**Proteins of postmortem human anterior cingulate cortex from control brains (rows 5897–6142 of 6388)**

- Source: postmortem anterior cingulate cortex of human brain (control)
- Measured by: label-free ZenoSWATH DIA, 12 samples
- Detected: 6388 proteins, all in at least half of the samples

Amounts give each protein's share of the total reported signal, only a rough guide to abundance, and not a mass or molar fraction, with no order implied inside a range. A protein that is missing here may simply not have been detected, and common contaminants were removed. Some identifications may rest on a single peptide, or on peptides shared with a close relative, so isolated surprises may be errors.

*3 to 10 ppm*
ATP-binding cassette sub-family C member 8 (ABCC8); Tyrosine-protein kinase ABL1 (ABL1); Costars family protein ABRACL (ABRACL); Arf-GAP with coiled-coil, ANK repeat and PH domain-containing protein 3 (ACAP3); Acireductone dioxygenase (ADI1); N(4)-(beta-N-acetylglucosaminyl)-L-asparaginase (AGA); A-kinase anchor protein 11 (AKAP11); A-kinase anchor protein 8-like (AKAP8L); Dolichyl pyrophosphate Man9GlcNAc2 alpha-1,3-glucosyltransferase (ALG6); Adenomatous polyposis coli protein 2 (APC2); Arsenite methyltransferase (AS3MT); Ankyrin repeat and SOCS box protein 6 (ASB6); BAG family molecular chaperone regulator 1 (BAG1); Cholinesterase (BCHE); BET1-like protein (BET1L); Protein bicaudal D homolog 2 (BICD2); Bridging integrator 3 (BIN3); BMP-2-inducible protein kinase (BMP2K); Ribosome biogenesis protein BOP1 (BOP1); BRCA1-associated protein (BRAP); Uncharacterized protein C17orf100 (C17orf100); UPF0489 protein C5orf22 (C5orf22); Complement component C8 beta chain (C8B); Caspase activity and apoptosis inhibitor 1 (CAAP1); Calcium homeostasis modulator protein 5 (CALHM5); Capping protein, Arp2/3 and myosin-I linker protein 2 (CARMIL2); Caspase-1 (CASP1); Caspase-9 (CASP9).
Caveolae-associated protein 3 (CAVIN3); Centriolar coiled-coil protein of 110 kDa (CCP110); HLA class II histocompatibility antigen gamma chain (CD74); Cyclin-dependent kinase 9 (CDK9); Cyclin-dependent kinase 4 inhibitor D (CDKN2D); Centrosomal protein of 97 kDa (CEP97); Cilia- and flagella-associated protein 36 (CFAP36); Cilia- and flagella-associated protein 410 (CFAP410); Complement factor D (CFD); Complement factor I (CFI); CDGSH iron-sulfur domain-containing protein 3, mitochondrial (CISD3); Calmegin (CLGN); Conserved oligomeric Golgi complex subunit 3 (COG3); Cytochrome c oxidase assembly protein COX16 homolog, mitochondrial (COX16); Cytochrome c oxidase copper chaperone (COX17); Complexin-3 (CPLX3); Cytokine receptor-like factor 3 (CRLF3); CUE domain-containing protein 2 (CUEDC2); Cytochrome P450 20A1 (CYP20A1); DDB1- and CUL4-associated factor 6 (DCAF6); mRNA-decapping enzyme 1A (DCP1A); ATP-dependent RNA helicase DDX39A (DDX39A); Probable ATP-dependent RNA helicase DDX47 (DDX47); ATP-dependent RNA helicase DDX50 (DDX50); Neutrophil defensin 1 (DEFA1/DEFA3); Protein dispatched homolog 2 (DISP2); Desmoglein-2 (DSG2); Dual specificity protein phosphatase 26 (DUSP26).
Eukaryotic translation initiation factor 4E transporter (EIF4ENIF1); Zinc phosphodiesterase ELAC protein 2 (ELAC2); EMILIN-3 (EMILIN3); Ectoderm-neural cortex protein 1 (ENC1); Protein 4.2 (EPB42); Ephrin type-B receptor 1 (EPHB1); Ecotropic viral integration site 5 protein homolog (EVI5); Exosome complex component RRP4 (EXOSC2); Acyl-CoA (8-3)-desaturase (FADS1); F-box only protein 6 (FBXO6); FHF complex subunit HOOK-interacting protein 2B (FHIP2B); Pre-mRNA 3'-end-processing factor FIP1 (FIP1L1); Protein FMC1 homolog (FMC1); Plasma alpha-L-fucosidase (FUCA2); FUN14 domain-containing protein 1 (FUNDC1); Polypeptide N-acetylgalactosaminyltransferase 17 (GALNT17); Guanylate-binding protein 2 (GBP2); GTP cyclohydrolase 1 feedback regulatory protein (GCHFR); GDP-D-glucose phosphorylase 1 (GDPGP1); GRB10-interacting GYF protein 2 (GIGYF2); Alpha-galactosidase A (GLA); Glycine receptor subunit beta (GLRB); Golgi integral membrane protein 4 (GOLIM4); Glycerol-3-phosphate acyltransferase 4 (GPAT4); tRNA-queuosine alpha-mannosyltransferase (GTDC1); Transcription initiation factor IIA subunit 1 (GTF2A1); General transcription factor IIF subunit 2 (GTF2F2); 2-hydroxyacyl-CoA lyase 1 (HACL1).
3-keto-steroid reductase/17-beta-hydroxysteroid dehydrogenase 7 (HSD17B7); Interferon alpha-inducible protein 27-like protein 2 (IFI27L2); Immunoglobulin heavy variable 3-9 (IGHV3-9); Immunoglobulin superfamily member 3 (IGSF3); Interferon regulatory factor 3 (IRF3); Integrin alpha-X (ITGAX); Protein IWS1 homolog (IWS1); Bifunctional arginine demethylase and lysyl-hydroxylase JMJD6 (JMJD6); Junctophilin-3 (JPH3); KN motif and ankyrin repeat domain-containing protein 4 (KANK4); Katanin-interacting protein (KATNIP); Kelch repeat and BTB domain-containing protein 2 (KBTBD2); G protein-activated inward rectifier potassium channel 1 (KCNJ3); Potassium channel subfamily K member 4 (KCNK4); Lysine-specific histone demethylase 1A (KDM1A); Kinesin-like protein KIF3C (KIF3C); Kelch-like protein 3 (KLHL3); Kelch-like protein 4 (KLHL4); Krev interaction trapped protein 1 (KRIT1); EKC/KEOPS complex subunit LAGE3 (LAGE3); Lipopolysaccharide-binding protein (LBP); Legumain (LGMN); LHFPL tetraspan subfamily member 2 protein (LHFPL2); Octanoyl-[acyl-carrier-protein]:protein N-octanoyltransferase LIPT2, mitochondrial (LIPT2); U6 snRNA-associated Sm-like protein LSm3 (LSM3); Putative RNA-binding protein Luc7-like 1 (LUC7L); Lysosomal-trafficking regulator (LYST); Mitogen-activated protein kinase 4 (MAPK4).
MARCKS-related protein (MARCKSL1); Colorectal mutant cancer protein (MCC); Mini-chromosome maintenance complex-binding protein (MCMBP); Myocyte-specific enhancer factor 2C (MEF2C); N(6)-adenosine-methyltransferase catalytic subunit METTL3 (METTL3); Lysosomal dipeptide transporter MFSD1 (MFSD1); E3 ubiquitin-protein ligase MIB1 (MIB1); DNA mismatch repair protein Mlh1 (MLH1); Mitochondrial inner membrane protein Mpv17 (MPV17); Mitochondrial fission process protein 1 (MTFP1); Methionine synthase reductase (MTRR); Mucin-5B (MUC5B); Myosin light chain 6B (MYL6B); Unconventional myosin-IXa (MYO9A); N-acylethanolamine-hydrolyzing acid amidase (NAAA); Glutamine-dependent NAD(+) synthetase (NADSYN1); Norrin (NDP); NADH dehydrogenase [ubiquinone] 1 alpha subcomplex subunit 1 (NDUFA1); Nectin-3 (NECTIN3); Negative elongation factor B (NELFB); Neudesin (NENF); Non-homologous end-joining factor 1 (NHEJ1); Na(+)/H(+) exchange regulatory cofactor NHE-RF2 (NHERF2); NHS-like protein 2 (NHSL2); NF-kappa-B inhibitor-interacting Ras-like protein 2 (NKIRAS2); Nicotinamide N-methyltransferase (NNMT); Nocturnin (NOCT); Neurogenic locus notch homolog protein 3 (NOTCH3).
NADPH oxidase 1 (NOX1); Atrial natriuretic peptide receptor 2 (NPR2); GATOR1 complex protein NPRL3 (NPRL3); Nuclear receptor subfamily 2 group C member 2 (NR2C2); Nuclear receptor-interacting protein 2 (NRIP2); Neurensin-1 (NRSN1); Neurensin-2 (NRSN2); 5'-nucleotidase domain-containing protein 2 (NT5DC2); Nucleobindin-1 (NUCB1); Poly(A)-specific ribonuclease PARN (PARN); Protein RRP5 homolog (PDCD11); High affinity cAMP-specific and IBMX-insensitive 3',5'-cyclic phosphodiesterase 8A (PDE8A); PDZ domain-containing protein 4 (PDZD4); Peroxisomal ATPase PEX1 (PEX1); Profilin-3 (PFN3); PHD finger protein 6 (PHF6); PH-interacting protein (PHIP); PH domain leucine-rich repeat-containing protein phosphatase 1 (PHLPP1); PH domain leucine-rich repeat-containing protein phosphatase 2 (PHLPP2); Phosphatidylinositol 4-phosphate 3-kinase C2 domain-containing subunit beta (PIK3C2B); Phosphoinositide-3-kinase-interacting protein 1 (PIK3IP1); Cytosolic phospholipase A2 gamma (PLA2G4C); Pleckstrin homology domain-containing family F member 1 (PLEKHF1); Plexin-B3 (PLXNB3); Protein O-glucosyltransferase 3 (POGLUT3); DNA-directed RNA polymerase II subunit RPB7 (POLR2G); Serine/threonine-protein phosphatase 4 regulatory subunit 2 (PPP4R2); Protein arginine N-methyltransferase 3 (PRMT3).
Mitochondrial ribonuclease P catalytic subunit (PRORP); Prostaglandin G/H synthase 2 (PTGS2); Protein tyrosine phosphatase domain-containing protein 1 (PTPDC1); Paxillin (PXN); Rab-3A-interacting protein (RAB3IP); Ankycorbin (RAI14); Ran-binding protein 10 (RANBP10); Retinoblastoma-binding protein 5 (RBBP5); RNA-binding protein 28 (RBM28); RNA-binding protein 4B (RBM4B); Roquin-2 (RC3H2); Replication factor C subunit 2 (RFC2); Ral guanine nucleotide dissociation stimulator-like 2 (RGL2); E3 ubiquitin-protein ligase RNF146 (RNF146); RNA polymerase II-associated protein 1 (RPAP1); Ribosomal protein S6 kinase alpha-4 (RPS6KA4); Retrotransposon Gag-like protein 8B (RTL8B); RWD domain-containing protein 2A (RWDD2A); RWD domain-containing protein 4 (RWDD4); Store-operated calcium entry-associated regulatory factor (SARAF); Sestrin-3 (SESN3); SH3 domain-binding protein 4 (SH3BP4); E3 ubiquitin-protein ligase SH3RF1 (SH3RF1); Reduced folate transporter (SLC19A1); Solute carrier family 2, facilitated glucose transporter member 5 (SLC2A5); Zinc transporter 7 (SLC30A7); Solute carrier organic anion transporter family member 3A1 (SLCO3A1); Structural maintenance of chromosomes flexible hinge domain-containing protein 1 (SMCHD1).
Nonsense-mediated mRNA decay factor SMG7 (SMG7); Nonsense-mediated mRNA decay factor SMG9 (SMG9); Small integral membrane protein 13 (SMIM13); Smoothelin (SMTN); Spermatogenesis-associated protein 13 (SPATA13); Spermatogenesis-associated protein 2-like protein (SPATA2L); Sulfiredoxin-1 (SRXN1); StAR-related lipid transfer protein 13 (STARD13); Stimulator of interferon genes protein (STING1); Symplekin (SYMPK); Synaptotagmin-13 (SYT13); TATA box-binding protein-like 1 (TBPL1); Testis-expressed protein 10 (TEX10); THO complex subunit 6 (THOC6); Transmembrane protein 130 (TMEM130); Transmembrane protein 266 (TMEM266); Transmembrane protein 69 (TMEM69); Activated CDC42 kinase 1 (TNK2); TOG array regulator of axonemal microtubules protein 1 (TOGARAM1); Torsin-1B (TOR1B); Tubulin polyglutamylase complex subunit 1 (TPGS1); Mitochondrial tRNA-specific 2-thiouridylase 1 (TRMU); Gamma-tubulin complex component 6 (TUBGCP6); Ubiquitin-conjugating enzyme E2 J1 (UBE2J1); E3 ubiquitin-protein ligase UBR2 (UBR2); Serine/threonine-protein kinase ULK1 (ULK1); Netrin receptor UNC5B (UNC5B); Netrin receptor UNC5D (UNC5D).
Uracil phosphoribosyltransferase homolog (UPRT); Vacuolar ATPase assembly protein VMA12 (VMA12); Vacuolar protein sorting-associated protein 37B (VPS37B); V-set and transmembrane domain-containing protein 2B (VSTM2B); WD repeat-containing protein 43 (WDR43); WD repeat, SAM and U-box domain-containing protein 1 (WDSUB1); NEDD4-like E3 ubiquitin-protein ligase WWP1 (WWP1); DNA repair protein complementing XP-C cells (XPC); Solute carrier family 53 member 1 (XPR1); 3'-5' RNA helicase YTHDC2 (YTHDC2); Zinc finger and BTB domain-containing protein 16 (ZBTB16); Zinc finger CCCH domain-containing protein 11A (ZC3H11A); Zinc finger FYVE domain-containing protein 16 (ZFYVE16); Zinc finger protein 483 (ZNF483); Zinc-regulated GTPase metalloprotein activator 1A (ZNG1A).

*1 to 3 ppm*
Chitobiosyldiphosphodolichol beta-mannosyltransferase (ALG1); HLA class II histocompatibility antigen, DP alpha 1 chain (HLA-DPA1); Mitogen-activated protein kinase kinase kinase 7 (MAP3K7); BOS complex subunit NOMO3 (NOMO3/NOMO2); Replication factor C subunit 4 (RFC4); Tryptophan 5-hydroxylase 2 (TPH2); Zinc finger CCCH domain-containing protein 18 (ZC3H18).